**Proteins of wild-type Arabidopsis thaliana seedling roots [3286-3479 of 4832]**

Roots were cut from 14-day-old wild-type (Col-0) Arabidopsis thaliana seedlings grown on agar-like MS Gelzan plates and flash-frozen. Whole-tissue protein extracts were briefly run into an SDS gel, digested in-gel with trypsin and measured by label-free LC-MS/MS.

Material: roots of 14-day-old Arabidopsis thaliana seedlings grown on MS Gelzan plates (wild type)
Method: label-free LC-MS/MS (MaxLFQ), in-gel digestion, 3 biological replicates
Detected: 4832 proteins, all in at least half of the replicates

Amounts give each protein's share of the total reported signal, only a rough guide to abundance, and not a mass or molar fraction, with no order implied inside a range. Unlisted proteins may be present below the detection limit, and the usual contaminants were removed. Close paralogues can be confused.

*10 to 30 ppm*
Symbol	Name
AAE13	Malonate--CoA ligase
AAPT2	Choline/ethanolaminephosphotransferase 2
ABCG37	ABC transporter G family member 37
ABCI8	Iron-sulfur cluster assembly SufBD family protein ABCI8, chloroplastic
ACX1.2	Putative peroxisomal acyl-coenzyme A oxidase 1.2
ADT6	Arogenate dehydratase/prephenate dehydratase 6, chloroplastic
AGD14	Probable ADP-ribosylation factor GTPase-activating protein AGD14
AHA3	ATPase 3, plasma membrane-type
AHL26	AT-hook motif nuclear-localized protein 26
AIG2C	Protein AIG2 C
AIR3	Subtilisin-like protease SBT5.3
AK2	Aspartokinase 2, chloroplastic
APY1	Apyrase 1
ASK3	Shaggy-related protein kinase gamma
At1g04680	Probable pectate lyase 1
At1g11930	Pyridoxal phosphate homeostasis protein
At1g16860	Uncharacterized membrane protein At1g16860
At1g19430	Probable methyltransferase PMT28
At1g21660	AT1G21660 protein
At1g22280	Probable protein phosphatase 2C 9
At1g27900	Probable pre-mRNA-splicing factor ATP-dependent RNA helicase DEAH4
At1g48230	Probable sugar phosphate/phosphate translocator At1g48230
At1g52420	(thale cress) hypothetical protein
At1g53710	Calcineurin-like metallo-phosphoesterase superfamily protein
At1g65030	At1g65030
At1g71780	WD repeat protein
AT2G04280.1	At2g04280
At2g16760	Calcium-dependent phosphotriesterase superfamily protein
At2g16790	Gluconokinase
At2g17340	Damage-control phosphatase At2g17340
At2g20050/At2g20040	Protein phosphatase 2C and cyclic nucleotide-binding/kinase domain-containing protein
At2g20280	Zinc finger CCCH domain-containing protein 21
At2g30620	Histone H1.2
At2g32600	At2g32600/T26B15.16
At2g34300	Probable methyltransferase PMT25
At2g34357	ARM repeat superfamily protein
At2g39960	Signal peptidase complex subunit 2
At2g43780	At2g43780/F18O19.11
At3g02650	Small ribosomal subunit protein mS80 (rPPR6)
At3g04820	Pseudouridine synthase family protein
At3g07300	Translation initiation factor eIF2B subunit beta
At3g08930	LIMR family protein At3g08930
At3g13230	At3g13230
At3g18240	Small ribosomal subunit protein mS35 mitochondrial conserved domain-containing protein
At3g19370	(thale cress) hypothetical protein
At3g19740	P-loop containing nucleoside triphosphate hydrolases superfamily protein
At3g20800	Cell differentiation protein RCD1 homolog
At3g20820	Leucine-rich repeat-containing N-terminal plant-type domain-containing protein
At3g47910	USP domain-containing protein
At3g52470	(thale cress) hypothetical protein
At3g56820	AT3g56820/T8M16_150
At3g63000	NPL4-like protein 1
At4g18905	Transducin/WD40 repeat-like superfamily protein
At4g24100	Protein kinase domain-containing protein
At4g26910	Dihydrolipoyllysine-residue succinyltransferase component of 2-oxoglutarate dehydrogenase complex 2, mitochondrial
At4g31210	DNA topoisomerase
At4g39420	Spatacsin carboxy-terminus protein
At5g04060	Probable methyltransferase PMT7
At5g07360	Amidase family protein
At5g07830	Heparanase-like protein 1
At5g13560	At5g13560
At5g14790	TOG domain-containing protein
At5g16040	At5g16040
At5g24490	30S ribosomal protein
AT5G42660.1	AT5g42660/MJB21_3
At5g48380	Probably inactive leucine-rich repeat receptor-like protein kinase At5g48380
At5g48970	Mitochondrial thiamine diphosphate carrier 2
At5g58300	Probable inactive receptor kinase At5g58300
At5g66590	(thale cress) hypothetical protein
ATEXO70D2	exocyst subunit exo70 family protein D2
ATG3	Autophagy-related protein 3
ATG7	Ubiquitin-like modifier-activating enzyme atg7
ATJ13	Chaperone protein dnaJ 13
B''ALPHA	Serine/threonine protein phosphatase 2A regulatory subunit B''alpha
BAK1	BRASSINOSTEROID INSENSITIVE 1-associated receptor kinase 1
CAR1	Protein C2-DOMAIN ABA-RELATED 1
CAR11	Protein C2-DOMAIN ABA-RELATED 11
CBP60C	Calmodulin-binding protein 60 C
CCZ1A	Vacuolar fusion protein CCZ1 homolog A
CEQORH	Chloroplast envelope quinone oxidoreductase homolog
CGR3	Probable pectin methylesterase CGR3
CIA1	Protein CIA1
CIPK8	CBL-interacting serine/threonine-protein kinase 8
CLPS3	Protein CLP1 homolog
CLSC5	Probable methyltransferase At1g29790
CML13	Probable calcium-binding protein CML13
CNTE1	Acyl-CoA hydrolase 1
COQ3	Ubiquinone biosynthesis O-methyltransferase, mitochondrial
CPK29	Calcium-dependent protein kinase 29
CRWN3	Protein CROWDED NUCLEI 3
CRYD	Cryptochrome DASH, chloroplastic/mitochondrial
CSN7	COP9 signalosome complex subunit 7
CSP41B	Chloroplast stem-loop binding protein of 41 kDa b, chloroplastic
CTPS3	CTP synthase 3
CXE20	Carboxylesterase 20
CYP65	Peptidyl-prolyl cis-trans isomerase CYP65
CYP704A2	cytochrome P450, family 704, subfamily A, polypeptide 2
CYP705A19	cytochrome P450, family 705, subfamily A, polypeptide 19
CYP71B7	Cytochrome P450 71B7
DAP2	M18 aspartyl aminopeptidase2
DGS1	Protein DGS1, mitochondrial
DUT	Deoxyuridine 5'-triphosphate nucleotidohydrolase
DWF5	7-dehydrocholesterol reductase
DXR	1-deoxy-D-xylulose 5-phosphate reductoisomerase, chloroplastic
EIF3B	eukaryotic translation initiation factor 3B-2, EUKARYOTIC TRANSLATION INITIATION FACTOR 3B
ELM1	Mitochondrial fission protein ELM1
EMB3135	EMBRYO DEFECTIVE 3135
EMB514	Protein EMBRYO DEFECTIVE 514
ERDJ2B	DnaJ protein ERDJ2B
ETFA	Electron transfer flavoprotein subunit alpha, mitochondrial
ETFQO	Electron transfer flavoprotein-ubiquinone oxidoreductase, mitochondrial
EXL3	Protein EXORDIUM-like 3
EXPB1	Expansin-B1
FKFBP	6-phosphofructo-2-kinase/fructose-2,6-bisphosphatase
FRO1	NADH dehydrogenase [ubiquinone] iron-sulfur protein 4, mitochondrial
GAUT11	Hexosyltransferase GAUT11
GAUT7	Probable galacturonosyltransferase 7
GBPL2	GUANYLATE-BINDING PROTEIN-LIKE 2
GCP2	Gamma-tubulin complex component 2
GGH2	Gamma-glutamyl hydrolase 2
GLP1	Germin-like protein subfamily T member 1
GPAT9	Glycerol-3-phosphate acyltransferase 9
GPP1	(DL)-glycerol-3-phosphatase 1, mitochondrial
GSTL1	Glutathione S-transferase L1
GT7	Putative glycosyltransferase 7
HAG3	Elongator complex protein 3
HIPP26	Heavy metal-associated isoprenylated plant protein 26
HS1	Stress-response A/B barrel domain-containing protein HS1
IGMT2	Indole glucosinolate O-methyltransferase 2
ILL1	IAA-amino acid hydrolase ILR1-like 1
IMDH2	3-isopropylmalate dehydrogenase 2, chloroplastic
INVA	Alkaline/neutral invertase A, mitochondrial
IPK2a	Inositol polyphosphate multikinase alpha
IQD31	Protein IQ-DOMAIN 31
KDSA2	2-dehydro-3-deoxyphosphooctonate aldolase 2
KJC2	KONJAC 2
LACS2	Long chain acyl-CoA synthetase 2
MAP65-1	65-kDa microtubule-associated protein 1
MCM2	DNA replication licensing factor MCM2
MCM7	DNA replication licensing factor MCM7
MitHPPK/DHPS	Folate synthesis bifunctional protein, mitochondrial
MORF5	Multiple organellar RNA editing factor 5, chloroplastic/mitochondrial
NASP	NUCLEAR AUTOANTIGENIC SPERM PROTEIN
NUP50B	Nuclear pore complex protein NUP50B
PAE2	Pectin acetylesterase 2
PAH2	Phosphatidate phosphatase PAH2
PAL4	Phenylalanine ammonia-lyase 4
PAT24	Protein S-acyltransferase 24
PCR2	Protein PLANT CADMIUM RESISTANCE 2
PER12	Peroxidase 12
PEX22	Peroxisome biogenesis protein 22
PFP-BETA2	Pyrophosphate--fructose 6-phosphate 1-phosphotransferase subunit beta 2
PGL4	Probable 6-phosphogluconolactonase 4
PHOX4	Protein PHOX4
PMP	putative type 1 membrane protein
PPRD2	Polyprenal reductase 2
PRT6	E3 ubiquitin-protein ligase PRT6
RABA1D	Ras-related protein RABA1d
RABA1E	Ras-related protein RABA1e
RAP74	Transcription initiation factor IIF subunit alpha
RDL3	Probable cysteine protease RDL3
RER1	Protein RETICULATA-RELATED 1, chloroplastic
RRP44A	Exosome complex exonuclease RRP44 homolog A
RZ1A	Glycine-rich RNA-binding protein RZ1A
SAL3	Probable 3'(2'),5'-bisphosphate nucleotidase 3
SBE2.2	1,4-alpha-glucan-branching enzyme 2-2, chloroplastic/amyloplastic
SCC3	Sister-chromatid cohesion protein 3
SES1	Sensitive to Salt1
SPP	Stromal processing peptidase, chloroplastic
SPS3	Solanesyl diphosphate synthase 3, chloroplastic/mitochondrial
SRP14	Signal recognition particle 14 kDa protein
SUC1	Sucrose transport protein SUC1
SUS5	Sucrose synthase 5
TBL39	Protein trichome birefringence-like 39
TET8	Tetraspanin-8
TIG	Trigger factor-like protein TIG, Chloroplastic
TOM20-2	Mitochondrial import receptor subunit TOM20-2
TOPP3	Serine/threonine-protein phosphatase PP1 isozyme 3
TOPP8	Serine/threonine-protein phosphatase PP1 isozyme 8
TRAPPC8	
TRM11	tRNA modification 11
UBP9	Ubiquitin carboxyl-terminal hydrolase 9
UGT76C2	UDP-glycosyltransferase 76C2
UKL4	Uridine kinase-like protein 4
UPF2	Regulator of nonsense transcripts UPF2
UXS4	UDP-glucuronic acid decarboxylase 4
VHA-E3	V-type proton ATPase subunit E3
VPS2.1	Vacuolar protein sorting-associated protein 2 homolog 1
VPS35C	Vacuolar protein sorting-associated protein 35C
VPS52	Vacuolar protein sorting-associated protein 52 A
XI-H	Myosin-14
XRN4	5'-3' exoribonuclease 4
XTH15	Xyloglucan endotransglucosylase/hydrolase protein 15
XYN3	Endo-1,4-beta-xylanase 3